AQP9 (Aquaporin-9) in Homo sapiens

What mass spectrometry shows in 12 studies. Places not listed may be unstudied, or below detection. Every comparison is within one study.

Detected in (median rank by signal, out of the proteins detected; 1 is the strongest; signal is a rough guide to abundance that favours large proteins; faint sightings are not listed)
- hepatocyte spheroids — #1100 of 3100 (1 study)
- HepaRG cells — #1300 of 2400 (1 study)
- liver spheroids — #2400 of 5900 (1 study)
- primary hepatocytes — #1900 of 3300 (2 studies, 800 to 3100)
- liver — #2700 of 5300 (3 studies, 2000 to 2900)
- metastatic pancreatic ductal adenocarcinoma tumor — #3500 of 7000 (1 study)

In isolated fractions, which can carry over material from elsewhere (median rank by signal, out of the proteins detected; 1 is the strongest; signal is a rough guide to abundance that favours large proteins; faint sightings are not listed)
- CD14+ monocytes, cell surface — #120 of 500 (1 study)

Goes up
- human iPSC-derived macrophages (KOLF2 line) differentiated in culture; LPS (6 h) vs unstimulated: 4.5x (n=3)
- human iPSC-derived macrophages (KOLF2 line) differentiated in culture; LPS (24 h) vs unstimulated: 13x (n=3)
- fresh-frozen tumour tissue from patients with liver or bile duct cancers; hepatocellular carcinoma vs intrahepatic cholangiocarcinoma on normal liver: 13x (n=6)
- surface proteins of human monocyte-derived macrophages differentiated in culture from CD14+ blood monocytes; interleukin-4 (M2a polarisation) vs M-CSF-only control: 7.5x (n=2)

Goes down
- 3D spheroids of primary human hepatocytes; serum-free substitute vs fetal bovine serum at seeding, 1 week culture: quantified only in FBS week 1 (n=4)
- surface proteins of human monocyte-derived macrophages differentiated in culture from CD14+ blood monocytes; interferon gamma (M1 polarisation) vs M-CSF-only control: 16x (n=2)